Title: Protein content of human breast tissue adjacent to tumours [1-245 of 2699]

Histologically normal breast tissue taken next to a breast tumour was analysed by label-free mass spectrometry, for comparison with normal breast from cancer-free donors and with pre-invasive and invasive carcinoma. Such adjacent tissue is composed mainly of fat, fibrous stroma and ducts, but may carry field effects of the nearby tumour.

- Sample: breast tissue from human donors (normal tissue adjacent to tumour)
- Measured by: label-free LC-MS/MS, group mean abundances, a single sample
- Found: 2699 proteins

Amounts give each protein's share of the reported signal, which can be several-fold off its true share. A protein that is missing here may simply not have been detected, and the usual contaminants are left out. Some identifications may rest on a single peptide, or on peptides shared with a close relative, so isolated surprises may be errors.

Rank	Symbol	Protein name	Abundance (%)
1	VIM	Vimentin	2.1
2	SERPINA1	Alpha-1-antitrypsin	1.2
3	AHNAK	Neuroblast differentiation-associated protein AHNAK	1.1
4	COL6A3	Collagen alpha-3(VI) chain	0.96
5	ANXA2	Annexin	0.86
6	H2BC15	Histone H2B	0.85
7	ACTA2	Actin, aortic smooth muscle	0.84
8	H2AX	Histone H2AX	0.76
9	IGHG1	Immunoglobulin heavy constant gamma 1	0.69
10	FASN	Fatty acid synthase	0.62
11	TF	Serotransferrin	0.57
12	COL14A1	Collagen alpha-1(XIV) chain	0.56
13	H3C1	Histone H3.1	0.56
14	LUM	Lumican	0.56
15	HPX	Hemopexin	0.4
16	APOA1	Apolipoprotein A-I	0.37
17	ANXA5	Annexin A5	0.37
18	C3	Complement C3	0.37
19	SPTAN1	Spectrin alpha chain, non-erythrocytic 1	0.31
20	COL6A1	Collagen alpha-1(VI) chain	0.3
21	PRELP	Prolargin	0.29
22	GAPDH	Glyceraldehyde-3-phosphate dehydrogenase	0.28
23	H4C1	Histone H4	0.26
24	ACTB	Actin, cytoplasmic 1	0.24
25	ANXA1	Annexin A1	0.23
26	LGALS1	Galectin-1	0.21
27	A2M	Alpha-2-macroglobulin	0.21
28	LMNA	Lamin A/C	0.21
29	HP	Haptoglobin	0.21
30	DCN	Decorin	0.19
31	ANXA6	Annexin A6	0.19
32	FLNA	Filamin-A	0.18
33	ATP5F1B	ATP synthase F(1) complex subunit beta, mitochondrial	0.18
34	PRDX2	Peroxiredoxin-2	0.17
35	YWHAZ	14-3-3 protein zeta/delta	0.17
36	ADH1B	All-trans-retinol dehydrogenase [NAD(+)] ADH1B	0.16
37	MYH9	Myosin heavy chain 9	0.16
38	TPM1	Tropomyosin 1	0.16
39	OGN	Mimecan	0.16
40	TUBA1A	Tubulin alpha-1A chain	0.16
41	ORM1	Alpha-1-acid glycoprotein 1	0.16
42	TUBB	Tubulin beta chain	0.15
43	BGN	Biglycan	0.15
44	APOA2	Apolipoprotein A-II	0.15
45	PRDX6	Peroxiredoxin-6	0.15
46	H2AC6	Histone H2A type 1-C	0.14
47	EHD2	EH domain-containing protein 2	0.14
48	HSPA5	Endoplasmic reticulum chaperone BiP	0.14
49	AOC3	Amine oxidase [copper-containing] 3	0.14
50	PPIA	Peptidyl-prolyl cis-trans isomerase A	0.14
51	LILRB5	Leukocyte immunoglobulin-like receptor subfamily B member 5	0.14
52	TKT	Transketolase	0.13
53	ACTN1	Alpha-actinin-1	0.13
54	ATP5F1A	ATP synthase F(1) complex subunit alpha, mitochondrial	0.12
55	VCL	Vinculin	0.12
56	TAGLN	Transgelin	0.12
57	EEF1A1	Elongation factor 1-alpha 1	0.11
58	PKM	Pyruvate kinase	0.11
59	ALDH2	Aldehyde dehydrogenase, mitochondrial	0.11
60	ACSL1	Long-chain-fatty-acid--CoA ligase 1	0.11
61	IGHA1	Immunoglobulin heavy constant alpha 1	0.1
62	COL6A2	Collagen alpha-2(VI) chain	0.1
63	PLIN4	Perilipin 4	0.1
64	LDHB	L-lactate dehydrogenase	0.1
65	TLN1	Talin-1	0.1
66	GPD1	Glycerol-3-phosphate dehydrogenase [NAD(+)], cytoplasmic	0.095
67	IGKC	Immunoglobulin kappa constant	0.093
68	HSP90AB1	Heat shock protein HSP 90-beta	0.092
69	LDHA	L-lactate dehydrogenase A chain	0.092
70	FABP4	Fatty acid-binding protein, adipocyte	0.091
71	GSN	Gelsolin	0.091
72	SERPINA3	Alpha-1-antichymotrypsin	0.091
73	TPI1	Triosephosphate isomerase	0.091
74	ADH1C	Alcohol dehydrogenase 1C	0.09
75	IGHG3	Immunoglobulin heavy constant gamma 3	0.09
76	KRT19	Keratin, type I cytoskeletal 19	0.089
77	FGG	Fibrinogen gamma chain	0.089
78	P4HB	Protein disulfide-isomerase	0.088
79	ENO1	Alpha-enolase	0.086
80	PGK1	Phosphoglycerate kinase 1	0.083
81	CP	Ceruloplasmin	0.082
82	HADH	Hydroxyacyl-CoA dehydrogenase	0.081
83	CAVIN1	Caveolae-associated protein 1	0.078
84	PRDX1	Peroxiredoxin-1	0.078
85	SPTBN1	Spectrin beta chain, non-erythrocytic 1	0.077
86	PLIN1	Perilipin-1	0.077
87	TFB1M	Dimethyladenosine transferase 1, mitochondrial	0.077
88	HSPB1	Heat shock protein beta-1	0.073
89	MSN	Moesin	0.073
90	SELENBP1	Methanethiol oxidase	0.07
91	ACTN4	Alpha-actinin-4	0.069
92	IQGAP1	Ras GTPase-activating-like protein IQGAP1	0.069
93	PLEC	Plectin	0.068
94	HADHA	enoyl-CoA hydratase	0.068
95	ASPN	Asporin	0.067
96	HNRNPK	Heterogeneous nuclear ribonucleoprotein K	0.066
97	SERPINC1	Antithrombin-III	0.063
98	ECHS1	Enoyl-CoA hydratase, mitochondrial	0.063
99	HSPA1B	Heat shock 70 kDa protein 1B	0.062
100	WDR1	WD repeat domain 1	0.062
101	HSPD1	60 kDa heat shock protein, mitochondrial	0.06
102	DBI	Diazepam binding inhibitor, acyl-CoA binding protein	0.06
103	FGA	Fibrinogen alpha chain	0.059
104	IGHM	Immunoglobulin heavy constant mu	0.058
105	FHL1	Four and a half LIM domains 1	0.057
106	H1-3	Histone H1.3	0.057
107	MYL6	Myosin light chain 6	0.056
108	HSP90B1	Heat shock protein 90 beta family member 1	0.056
109	YWHAE	14-3-3 protein epsilon	0.056
110	APOH	Beta-2-glycoprotein 1	0.054
111	APOA4	Apolipoprotein A-IV	0.053
112	FGB	Fibrinogen beta chain	0.053
113	EPHX1	Epoxide hydrolase 1	0.053
114	EEF1G	Elongation factor 1-gamma	0.052
115	SOD3	Extracellular superoxide dismutase [Cu-Zn]	0.052
116	CRYAB	Alpha-crystallin B chain	0.052
117	HSPA8	Heat shock cognate 71 kDa protein	0.052
118	CD36	Platelet glycoprotein 4	0.052
119	MYO1C	Unconventional myosin-Ic	0.052
120	ALDOA	Fructose-bisphosphate aldolase A	0.051
121	PEBP1	Phosphatidylethanolamine-binding protein 1	0.051
122	C4B	Complement C4-B	0.05
123	IGHG2	Immunoglobulin heavy constant gamma 2	0.05
124	CYB5R3	cytochrome-b5 reductase	0.05
125	KRT8	Keratin, type II cytoskeletal 8	0.05
126	S100A10	Protein S100-A10	0.05
127	MDH2	Malate dehydrogenase, mitochondrial	0.049
128	ACO2	Aconitase 2	0.048
129	GPI	Glucose-6-phosphate isomerase	0.047
130	CLTC	Clathrin heavy chain	0.047
131	S100A11	Protein S100-A11	0.047
132	CANX	Calnexin	0.047
133	CALM2	Calmodulin 2	0.046
134	CALR	Calreticulin	0.046
135	A1BG	Alpha-1B-glycoprotein	0.045
136	ALDH9A1	4-trimethylaminobutyraldehyde dehydrogenase	0.043
137	CS	Citrate synthase, mitochondrial	0.043
138	CAT	Catalase	0.042
139	LIPE	Hormone-sensitive lipase	0.041
140	SOD1	Superoxide dismutase [Cu-Zn]	0.041
141	LMNB2	Lamin-B2	0.041
142	H3C15	Histone H3.2	0.04
143	EEF2	Elongation factor 2	0.04
144	TPM4	Tropomyosin alpha-4 chain	0.04
145	TUBA1C	Tubulin alpha chain	0.04
146	IDH2	Isocitrate dehydrogenase [NADP], mitochondrial	0.039
147	ALDH1A1	Aldehyde dehydrogenase 1A1	0.039
148	PDIA3	Protein disulfide-isomerase A3	0.038
149	CAV1	Caveolin-1	0.038
150	CFL1	Cofilin 1	0.037
151	RPN1	Dolichyl-diphosphooligosaccharide--protein glycosyltransferase subunit 1	0.037
152	B2M	Beta-2-microglobulin	0.037
153	RAB1A	Ras-related protein Rab-1A	0.036
154	CYCS	Cytochrome c	0.035
155	VCP	Transitional endoplasmic reticulum ATPase	0.035
156	FLNB	Filamin-B	0.035
157	EIF4A1	Eukaryotic initiation factor 4A-I	0.034
158	VAT1	Synaptic vesicle membrane protein VAT-1 homolog	0.034
159	TAGLN2	Transgelin-2	0.034
160	MDH1	Malate dehydrogenase	0.034
161	GLUD1	Glutamate dehydrogenase 1, mitochondrial	0.033
162	NME1-NME2	Nucleoside diphosphate kinase	0.033
163	GDI2	Rab GDP dissociation inhibitor beta	0.033
164	CTSD	Cathepsin D	0.032
165	SLC25A5	ADP/ATP translocase 2	0.032
166	PDIA4	Protein disulfide-isomerase A4	0.032
167	SERPING1	Plasma protease C1 inhibitor	0.032
168	CFH	Complement factor H	0.031
169	DDOST	Dolichyl-diphosphooligosaccharide--protein glycosyltransferase 48 kDa subunit	0.031
170	APOB	Apolipoprotein B-100	0.031
171	S100A6	Protein S100-A6	0.031
172	IGLL5	Immunoglobulin lambda like polypeptide 5	0.031
173	HADHB	Trifunctional enzyme subunit beta, mitochondrial	0.031
174	B4E1Z4	Complement C2	0.031
175	ITIH1	Inter-alpha-trypsin inhibitor heavy chain H1	0.03
176	YWHAG	14-3-3 protein gamma	0.029
177	GSTP1	Glutathione S-transferase P	0.029
178	UGP2	UTP--glucose-1-phosphate uridylyltransferase	0.029
179	PFN1	Profilin-1	0.029
180	YWHAB	14-3-3 protein beta/alpha	0.029
181	ITIH2	Inter-alpha-trypsin inhibitor heavy chain H2	0.029
182	PARK7	Parkinson disease protein 7	0.029
183	TUFM	Elongation factor Tu, mitochondrial	0.029
184	MYH11	Myosin-11	0.028
185	CA1	Carbonic anhydrase 1	0.028
186	PPIB	Peptidyl-prolyl cis-trans isomerase B	0.028
187	ITGB1	Integrin beta	0.028
188	LGALS3	Galectin-3	0.028
189	TCF7L2	Transcription factor 7-like 2	0.027
190	PSAP	Prosaposin	0.027
191	IDH1	Isocitrate dehydrogenase [NADP] cytoplasmic	0.026
192	HNRNPA2B1	Heterogeneous nuclear ribonucleoproteins A2/B1	0.026
193	AKR1A1	Aldo-keto reductase family 1 member A1	0.026
194	SERPINF1	Pigment epithelium-derived factor	0.026
195	GNB2	Guanine nucleotide-binding protein G(I)/G(S)/G(T) subunit beta-2	0.026
196	ACADVL	Very long-chain specific acyl-CoA dehydrogenase, mitochondrial	0.025
197	GANAB	Neutral alpha-glucosidase AB	0.025
198	IGHV3-72	Immunoglobulin heavy variable 3-72	0.025
199	MAOA	Amine oxidase [flavin-containing] A	0.025
200	BLVRB	Flavin reductase (NADPH)	0.025
201	ACAA2	3-ketoacyl-CoA thiolase, mitochondrial	0.025
202	VDAC1	Non-selective voltage-gated ion channel VDAC1	0.024
203	RAP1B	Ras-related protein Rap-1b	0.024
204	CAP1	Adenylyl cyclase-associated protein 1	0.024
205	CYB5A	Cytochrome b5	0.024
206	COL12A1	Collagen alpha-1(XII) chain	0.024
207	ARL6IP5	PRA1 family protein 3	0.024
208	KRT7	Keratin, type II cytoskeletal 7	0.024
209	PGM1	Phosphoglucomutase 1	0.024
210	NAPRT	Nicotinate phosphoribosyltransferase	0.024
211	CBR1	Carbonyl reductase [NADPH] 1	0.023
212	PGAM1	Phosphoglycerate mutase 1	0.023
213	ZC3H12B	Probable ribonuclease ZC3H12B	0.023
214	PLG	Plasminogen	0.023
215	YWHAQ	14-3-3 protein theta	0.023
216	PRDX5	Peroxiredoxin-5, mitochondrial	0.023
217	MFAP4	Microfibril associated protein 4	0.023
218	S100B	Protein S100-B	0.023
219	CA2	Carbonic anhydrase 2	0.023
220	CES1	Liver carboxylesterase 1	0.023
221	ETFB	Electron transfer flavoprotein subunit beta	0.023
222	HSPE1	10 kDa heat shock protein, mitochondrial	0.022
223	NT5C3B	7-methylguanosine phosphate-specific 5'-nucleotidase	0.022
224	F13A1	Coagulation factor XIII A chain	0.022
225	UQCRC1	Cytochrome b-c1 complex subunit 1, mitochondrial	0.022
226	RSU1	Ras suppressor protein 1	0.022
227	TGFBI	Transforming growth factor-beta-induced protein ig-h3	0.022
228	GNAI2	Guanine nucleotide-binding protein G(i) subunit alpha-2	0.021
229	DYNC1H1	Dynein cytoplasmic 1 heavy chain 1	0.021
230	PRDX3	Thioredoxin-dependent peroxide reductase, mitochondrial	0.021
231	TMSB4X	Thymosin beta-4	0.021
232	RPS16	Small ribosomal subunit protein uS9	0.021
233	LAMB1	Laminin subunit beta-1	0.021
234	ACAT1	Acetyl-CoA acetyltransferase 1	0.021
235	PLIN3	Perilipin-3	0.021
236	MYOF	Myoferlin	0.021
237	PHB1	Prohibitin 1	0.02
238	CAVIN3	Caveolae associated protein 3	0.02
239	UQCRC2	Cytochrome b-c1 complex subunit 2, mitochondrial	0.02
240	FBN1	Fibrillin-1	0.02
241	RPS13	Small ribosomal subunit protein uS15	0.02
242	RHOA	Transforming protein RhoA	0.02
243	LAMB2	Laminin subunit beta-2	0.02
244	TXNDC5	Thioredoxin domain-containing protein 5	0.02
245	MYL9	Myosin regulatory light polypeptide 9	0.02

Albumin, haemoglobin, alpha-1-antitrypsin and immunoglobulin dominate the top, reflecting blood and interstitial fluid within the tissue. Matrix proteins (collagens VI and XIV, lumican, decorin, biglycan, prolargin) and the lipogenic enzyme fatty acid synthase are also prominent, fitting a fatty, stroma-rich gland.